**Neurospora crassa NCU09783 (D-isomer specific 2-hydroxyacid dehydrogenase) [Q7S5T8]**

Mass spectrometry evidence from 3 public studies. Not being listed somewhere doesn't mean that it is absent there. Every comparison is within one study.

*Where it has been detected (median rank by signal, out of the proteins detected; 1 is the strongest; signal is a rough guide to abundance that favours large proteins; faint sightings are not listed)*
- mycelium	no. 700 of 3600 (1 study)
- conidia	no. 1000 of 3600 (1 study)
- cultured cells	no. 1700 of 3200 (2 studies, 1500 to 1900)